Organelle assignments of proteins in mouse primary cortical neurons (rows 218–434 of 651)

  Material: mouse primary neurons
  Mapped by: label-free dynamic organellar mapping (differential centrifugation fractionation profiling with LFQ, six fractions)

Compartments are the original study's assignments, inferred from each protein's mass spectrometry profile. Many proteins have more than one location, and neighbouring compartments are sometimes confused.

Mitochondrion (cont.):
Bax; Bcl2l13; Bcs1l; Bola1; Bphl; Cars2; Cbr4; Cdk5rap2: UniProt gives cytoplasm and cytoskeleton; Cend1: UniProt gives membrane; Cep135: UniProt gives cytoplasm and cytoskeleton; Cep192; Cep350: UniProt gives cytoplasm and cytoskeleton; Chchd3; Chchd4; Chchd6.
Cisd1; Clpp; Clpx; Coa7; Coq3; Cox20; Cox5a; Cox6b1; Cox6c; Cox7a2; Cpox; Cpt2; Cs; Dars2; Dbt.
Dlat; Dld; Eci1; Etfa; Ethe1; Fahd1; Fam162a; Fars2; Fastkd2; Fdxr; Fundc2; Gatd3; Gcsh; Gfm1; Gldc.
Gls; Glud1; Got2; Gpt2; Grpel1; Gstz1: UniProt gives cytoplasm; Hadh; Hadha; Hadhb; Hccs; Hibadh; Hmgcl; Hsdl1; Hspa9; Hspd1.
Idh2; Idh3b; Immt; Isca2; Ivd; Kgd4; L2hgdh; Lars2; Letm1; Lonp1; Lrpprc; Maoa; Mavs; Mcat; Mccc1.
Mdh2; Me2; Mecr; Mfn1; Mgat2: UniProt gives Golgi; Micos13; Mipep; Mmaa; Mmut; Mpc2; Mrpl11; Mrpl12; Mrpl14; Mrpl19; Mrpl22.
Mrpl24; Mrpl28; Mrpl37; Mrpl39; Mrpl4; Mrpl41; Mrpl43; Mrpl45; Mrpl46; Mrpl47; Mrpl50; Mrpl54; Mrps15; Mrps2; Mrps22.
Mrps24; Mrps25; Mrps27; Mrps28; Mrps30; Mrps31; Mrps34; Mrps5; Mrps7; Mrps9; Mrrf; Mtarc2; Mtch2; Mthfd1l; Mthfd2l.
Mtif2; Mtpap; Mtx2; Naxe; Ndufa10; Ndufa13; Ndufa2; Ndufa6; Ndufa7; Ndufa8; Ndufaf2; Ndufb11; Ndufb4; Ndufb7; Ndufb9.
Ndufs1; Ndufs3; Ndufs6; Ndufs7; Ndufv3; Nit2: UniProt gives cytoplasm; Nln; Nme3; Nme4; Noa1; Nt5c3a: UniProt gives cytoplasm; Nt5dc2; Nt5dc3; Nudt2; Ogdhl.
Opa3; Oxa1l; Pam16; Pde12; Pdhb; Pdhx; Pdk1; Pdk2; Pdp2; Pgam5; Pmpcb; Ppif; Prdx3; Ptcd1; Ptcd3.
Ptges2: UniProt gives Golgi and nucleus; Ptrh2; Qrsl1; Rars2; Rhot1; Rmdn3; Samm50; Sars2; Sdha; Sdhb; Sfxn1; Shmt2; Sirt5; Slc25a10; Slc25a12.
Slc25a13; Slc25a20; Slc25a4; Slc25a46; Slc25a51; Spryd4; Sucla2; Suclg1; Supv3l1; Taco1; Tfb1m; Timm10; Timm13; Timm21; Timm29.
Timm44; Timm50; Timm8a1; Timm8b; Timm9; Tomm22; Tomm40; Tomm70; Trap1; Trmt10c; Trmu; Trnt1; Tsfm; Uqcrc1; Uqcrc2.
Uqcrfs1; Uqcrh; Uqcrq; Usp30; Wars2; Yme1l1.

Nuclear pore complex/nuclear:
Adnp.